Lipid changes in mouse bone marrow-derived macrophages stimulated through TLR3 (rows 1–187 of 375)

Wild-type C57BL/6J bone marrow-derived macrophages were treated for 48 h with a ligand of Toll-like receptor 3, an endosomal sensor of double-stranded RNA that triggers inflammatory and type I interferon responses, and compared with untreated cells. Lipids were quantified by direct-infusion shotgun lipidomics.

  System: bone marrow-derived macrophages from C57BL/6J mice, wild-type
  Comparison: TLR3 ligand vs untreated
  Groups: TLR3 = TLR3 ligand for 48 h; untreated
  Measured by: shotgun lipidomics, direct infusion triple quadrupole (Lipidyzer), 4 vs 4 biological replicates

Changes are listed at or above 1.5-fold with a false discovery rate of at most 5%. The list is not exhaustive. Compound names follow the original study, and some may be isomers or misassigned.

Of 524 compounds compared, 348 were higher and 27 lower in “TLR3” than in “untreated”.

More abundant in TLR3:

| metabolite | fold change | replicates agreeing | q |
| --- | --- | --- | --- |
| CE 20:1 | 66-fold | 4/4 | 4e-12 |
| CE 20:2 | 52-fold | 4/4 | 9e-12 |
| TG 22:6_33:1 | 37-fold | 4/4 | 3e-11 |
| CE 22:5 | 30-fold | 4/4 | 1e-11 |
| TG 18:0_40:6 | 30-fold | 4/4 | 2e-11 |
| CE 18:0 | 29-fold | 4/4 | 4e-12 |
| CE 14:0 | 27-fold | 4/4 | 4e-12 |
| CE 18:1 | 26-fold | 4/4 | 4e-12 |
| TG 22:5_36:1 | 26-fold | 4/4 | 2e-11 |
| TG 22:6_36:1 | 26-fold | 4/4 | 2e-11 |
| CE 22:4 | 24-fold | 4/4 | 1e-09 |
| TG 18:1_40:5 | 24-fold | 4/4 | 2e-11 |
| TG 22:5_34:0 | 24-fold | 4/4 | 2e-11 |
| TG 22:6_34:0 | 24-fold | 4/4 | 2e-11 |
| CE 20:3 | 21-fold | 4/4 | 9e-12 |
| TG 16:0_40:4 | 21-fold | 4/4 | 2e-11 |
| TG 18:1_40:4 | 21-fold | 4/4 | 2e-11 |
| TG 22:6_32:0 | 20-fold | 4/4 | 2e-10 |
| TG 18:1_40:1 | 20-fold | 4/4 | 1e-10 |
| TG 16:0_40:5 | 20-fold | 4/4 | 3e-11 |
| TG 18:0_38:6 | 20-fold | 4/4 | 3e-09 |
| TG 22:4_34:0 | 19-fold | 4/4 | 2e-10 |
| TG 18:0_38:5 | 18-fold | 4/4 | 9e-11 |
| TG 22:5_32:0 | 17-fold | 4/4 | 6e-11 |
| TG 16:0_39:1 | 17-fold | 4/4 | 7e-09 |
| TG 18:1_40:6 | 16-fold | 4/4 | 2e-10 |
| TG 16:0_40:1 | 16-fold | 4/4 | 4e-11 |
| TG 14:0_33:0 | 16-fold | 4/4 | 2e-11 |
| TG 14:0_35:1 | 16-fold | 4/4 | 2e-11 |
| TG 16:0_40:6 | 15-fold | 4/4 | 9e-11 |
| TG 16:0_38:5 | 15-fold | 4/4 | 2e-10 |
| TG 22:4_34:1 | 15-fold | 4/4 | 6e-11 |
| TG 22:6_34:1 | 15-fold | 4/4 | 6e-11 |
| TG 14:0_35:2 | 15-fold | 4/4 | 3e-09 |
| TG 20:4_34:0 | 14-fold | 4/4 | 6e-11 |
| TG 18:0_38:4 | 14-fold | 4/4 | 6e-11 |
| TG 22:5_34:1 | 14-fold | 4/4 | 2e-10 |
| TG 16:0_38:6 | 14-fold | 4/4 | 1e-09 |
| TG 20:4_36:1 | 14-fold | 4/4 | 4e-11 |
| TG 14:0_33:1 | 14-fold | 4/4 | 6e-11 |
| TG 20:4_36:0 | 14-fold | 4/4 | 2e-10 |
| TG 16:0_40:7 | 14-fold | 4/4 | 3e-09 |
| TG 18:1_40:7 | 13-fold | 4/4 | 9e-10 |
| TG 16:0_40:3 | 13-fold | 4/4 | 1e-09 |
| CE 17:0 | 13-fold | 4/4 | 2e-11 |
| TG 20:1_30:0 | 13-fold | 4/4 | 1e-10 |
| CE 20:0 | 13-fold | 4/4 | 5e-11 |
| TG 14:0_38:2 | 13-fold | 4/4 | 2e-10 |
| TG 16:0_40:2 | 13-fold | 4/4 | 2e-10 |
| TG 16:0_38:4 | 13-fold | 4/4 | 2e-10 |
| TG 20:4_32:0 | 13-fold | 4/4 | 8e-09 |
| TG 18:1_38:6 | 13-fold | 4/4 | 2e-09 |
| CE 22:2 | 12-fold | 4/4 | 3e-10 |
| TG 18:1_38:0 | 12-fold | 4/4 | 6e-11 |
| CE 15:0 | 12-fold | 4/4 | 2e-11 |
| TG 22:6_36:2 | 12-fold | 4/4 | 3e-10 |
| TG 18:0_31:0 | 12-fold | 4/4 | 2e-11 |
| TG 18:0_33:1 | 12-fold | 4/4 | 2e-11 |
| TG 18:0_36:3 | 12-fold | 4/4 | 5e-11 |
| TG 18:0_33:0 | 12-fold | 4/4 | 2e-11 |
| TG 16:0_37:0 | 12-fold | 4/4 | 1e-09 |
| TG 16:0_35:0 | 12-fold | 4/4 | 2e-11 |
| TG 22:5_32:1 | 12-fold | 4/4 | 5e-08 |
| TG 18:1_38:4 | 12-fold | 4/4 | 6e-11 |
| TG 16:0_31:1 | 12-fold | 4/4 | 2e-10 |
| TG 18:0_36:4 | 12-fold | 4/4 | 1e-10 |
| TG 18:1_38:5 | 12-fold | 4/4 | 5e-10 |
| TG 22:5_36:2 | 12-fold | 4/4 | 2e-10 |
| TG 14:0_36:0 | 12-fold | 4/4 | 5e-11 |
| TG 16:0_38:0 | 12-fold | 4/4 | 2e-10 |
| TG 16:0_36:7 | 11-fold | 4/4 | 2e-11 |
| TG 18:1_40:2 | 11-fold | 4/4 | 6e-10 |
| TG 14:0_30:0 | 11-fold | 4/4 | 1e-08 |
| TG 18:1_35:0 | 11-fold | 4/4 | 5e-11 |
| TG 18:1_37:4 | 11-fold | 4/4 | 2e-10 |
| TG 22:6_32:1 | 11-fold | 4/4 | 3e-08 |
| TG 18:1_33:0 | 11-fold | 4/4 | 2e-11 |
| TG 16:0_37:3 | 11-fold | 4/4 | 1e-10 |
| TG 18:1_37:3 | 11-fold | 4/4 | 2e-10 |
| TG 16:0_36:4 | 11-fold | 4/4 | 2e-10 |
| TG 18:0_38:3 | 11-fold | 4/4 | 3e-10 |
| TG 16:0_33:0 | 11-fold | 4/4 | 1e-11 |
| TG 18:1_29:0 | 11-fold | 4/4 | 4e-09 |
| TG 14:0_36:1 | 11-fold | 4/4 | 4e-11 |
| TG 18:0_35:1 | 11-fold | 4/4 | 3e-11 |
| TG 20:4_34:1 | 10-fold | 4/4 | 7e-10 |
| TG 18:1_37:0 | 10-fold | 4/4 | 1e-08 |
| TG 14:0_32:0 | 10-fold | 4/4 | 5e-11 |
| TG 16:0_35:1 | 10-fold | 4/4 | 2e-11 |
| TG 18:1_31:0 | 10-fold | 4/4 | 3e-11 |
| TG 16:0_33:1 | 10-fold | 4/4 | 2e-11 |
| TG 14:0_34:0 | 10-fold | 4/4 | 5e-11 |
| TG 20:3_32:0 | 10-fold | 4/4 | 3e-10 |
| TG 20:0_32:0 | 10-fold | 4/4 | 1e-10 |
| TG 16:0_33:2 | 10-fold | 4/4 | 6e-11 |
| TG 16:0_30:1 | 9.9-fold | 4/4 | 1e-09 |
| TG 18:1_38:7 | 9.9-fold | 4/4 | 2e-09 |
| TG 14:0_32:1 | 9.8-fold | 4/4 | 3e-10 |
| TG 16:0_31:0 | 9.7-fold | 4/4 | 4e-11 |
| TG 18:1_31:1 | 9.6-fold | 4/4 | 6e-10 |
| TG 20:3_34:0 | 9.5-fold | 4/4 | 4e-10 |
| TG 15:0_36:1 | 9.5-fold | 4/4 | 2e-10 |
| TG 18:0_30:0 | 9.5-fold | 4/4 | 8e-11 |
| TG 20:3_36:1 | 9.5-fold | 4/4 | 5e-10 |
| TG 18:1_37:1 | 9.5-fold | 4/4 | 2e-10 |
| DG 20:0_20:0 | 9.4-fold | 4/4 | 9e-10 |
| TG 16:0_37:1 | 9.4-fold | 4/4 | 1e-10 |
| TG 18:1_38:3 | 9.3-fold | 4/4 | 6e-10 |
| TG 18:2_36:0 | 9.2-fold | 4/4 | 1e-09 |
| TG 16:0_30:0 | 9.2-fold | 4/4 | 2e-10 |
| TG 18:1_33:1 | 9.2-fold | 4/4 | 2e-11 |
| TG 16:0_38:3 | 9.1-fold | 4/4 | 1e-10 |
| TG 20:3_34:1 | 9.1-fold | 4/4 | 5e-10 |
| CE 22:6 | 9-fold | 4/4 | 5e-11 |
| TG 20:1_36:3 | 9-fold | 4/4 | 4e-09 |
| TG 18:2_36:1 | 9-fold | 4/4 | 2e-10 |
| TG 20:2_32:0 | 8.9-fold | 4/4 | 2e-10 |
| CE 16:0 | 8.9-fold | 4/4 | 2e-11 |
| TG 16:0_36:3 | 8.9-fold | 4/4 | 2e-10 |
| TG 18:1_36:4 | 8.7-fold | 4/4 | 2e-10 |
| TG 18:2_34:0 | 8.7-fold | 4/4 | 4e-10 |
| TG 20:3_36:2 | 8.6-fold | 4/4 | 1e-09 |
| TG 14:0_34:1 | 8.5-fold | 4/4 | 1e-10 |
| TG 20:0_36:2 | 8.5-fold | 4/4 | 3e-10 |
| TG 14:0_36:2 | 8.5-fold | 4/4 | 2e-10 |
| TG 18:1_30:1 | 8.4-fold | 4/4 | 9e-09 |
| TG 20:0_34:1 | 8.4-fold | 4/4 | 8e-11 |
| TG 18:0_38:2 | 8.4-fold | 4/4 | 2e-10 |
| TG 18:1_36:3 | 8.3-fold | 4/4 | 1e-10 |
| TG 15:0_34:0 | 8.3-fold | 4/4 | 2e-10 |
| TG 16:0_35:2 | 8.3-fold | 4/4 | 4e-11 |
| TG 18:1_34:6 | 8.1-fold | 4/4 | 5e-09 |
| TG 15:0_32:0 | 8.1-fold | 4/4 | 3e-10 |
| TG 17:0_36:1 | 8-fold | 4/4 | 2e-10 |
| TG 16:0_38:1 | 8-fold | 4/4 | 2e-10 |
| TG 18:1_30:0 | 7.9-fold | 4/4 | 8e-11 |
| TG 20:1_32:1 | 7.8-fold | 4/4 | 4e-10 |
| TG 22:6_34:2 | 7.8-fold | 4/4 | 3e-07 |
| TG 20:2_34:0 | 7.8-fold | 4/4 | 6e-10 |
| TG 18:1_35:1 | 7.7-fold | 4/4 | 5e-11 |
| TG 18:2_32:0 | 7.7-fold | 4/4 | 3e-10 |
| TG 16:0_37:2 | 7.7-fold | 4/4 | 3e-10 |
| TG 20:4_36:2 | 7.6-fold | 4/4 | 6e-10 |
| TG 17:0_34:0 | 7.6-fold | 4/4 | 8e-11 |
| TG 20:1_34:0 | 7.6-fold | 4/4 | 1e-10 |
| TG 17:0_32:0 | 7.5-fold | 4/4 | 3e-10 |
| TG 20:1_36:1 | 7.5-fold | 4/4 | 3e-10 |
| TG 20:2_36:1 | 7.5-fold | 4/4 | 6e-10 |
| TG 14:0_34:2 | 7.4-fold | 4/4 | 2e-09 |
| TG 18:0_34:3 | 7.3-fold | 4/4 | 6e-07 |
| TG 20:2_36:2 | 7.3-fold | 4/4 | 8e-10 |
| TG 15:0_32:1 | 7.3-fold | 4/4 | 1e-08 |
| TG 18:0_32:2 | 7.2-fold | 4/4 | 4e-09 |
| TG 20:2_34:1 | 7.1-fold | 4/4 | 4e-10 |
| TG 20:2_32:1 | 7-fold | 4/4 | 1e-09 |
| TG 20:1_32:0 | 7-fold | 4/4 | 2e-10 |
| TG 18:1_37:2 | 7-fold | 4/4 | 6e-10 |
| TG 18:0_36:1 | 7-fold | 4/4 | 1e-10 |
| CE 20:5 | 6.9-fold | 4/4 | 2e-10 |
| TG 18:0_36:0 | 6.9-fold | 4/4 | 2e-10 |

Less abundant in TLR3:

| metabolite | fold change | replicates agreeing | q |
| --- | --- | --- | --- |
| PE P-16:0/16:0 | 5.4-fold | 4/4 | 4e-11 |
| PE P-18:1/16:0 | 3.4-fold | 4/4 | 1e-10 |
| PE P-18:0/16:0 | 2.9-fold | 4/4 | 3e-09 |
| PE O-16:0/16:0 | 2.8-fold | 4/4 | 5e-09 |
| PE P-18:1/16:1 | 2.7-fold | 4/4 | 1e-09 |
| LPC 16:1 | 2.3-fold | 4/4 | 7e-08 |
| PE 18:1/18:1 | 2.1-fold | 4/4 | 4e-09 |
| PE P-16:0/16:1 | 2.1-fold | 4/4 | 5e-09 |
| LPC 18:1 | 2-fold | 4/4 | 5e-09 |
| PE 18:1/20:2 | 2-fold | 4/4 | 6e-08 |
| PE O-16:0/16:1 | 1.9-fold | 4/4 | 2e-05 |
| LPE 18:1 | 1.8-fold | 4/4 | 6e-08 |
| PE O-18:0/16:0 | 1.8-fold | 4/4 | 6e-06 |
| PE 18:1/16:1 | 1.7-fold | 4/4 | 3e-07 |
| LPE 16:0 | 1.7-fold | 4/4 | 9e-07 |
| LPE 16:1 | 1.7-fold | 4/4 | 0.0001 |
| PE 15:0/18:1 | 1.7-fold | 3/3 | 0.0001 |
| LPC 16:0 | 1.7-fold | 4/4 | 5e-08 |
| PE O-16:0/18:1 | 1.6-fold | 4/4 | 1e-06 |
| PE P-18:0/16:1 | 1.6-fold | 4/4 | 8e-07 |
| PE P-18:1/18:0 | 1.6-fold | 4/4 | 1e-05 |
| DG 16:1_18:1 | 1.6-fold | 4/4 | 0.0002 |
| PE 18:1/20:3 | 1.6-fold | 4/4 | 1e-05 |
| DG 18:1_20:3 | 1.6-fold | 4/4 | 0.0003 |
| PE P-16:0/18:1 | 1.5-fold | 4/4 | 4e-07 |
| PC 16:0/16:0 | 1.5-fold | 4/4 | 2e-07 |
| PE 16:0/16:1 | 1.5-fold | 4/4 | 5e-06 |

Cholesteryl esters and triacylglycerols carrying polyunsaturated chains such as 22:6 and 22:5 rise many-fold, consistent with lipid droplet accumulation. Ether-linked phosphatidylethanolamines (plasmalogens) with 16:0 chains and several lysophosphatidylcholines and lysophosphatidylethanolamines fall. Triacylglycerol names such as TG 22:6_33:1 give one identified acyl chain plus the summed composition of the other two.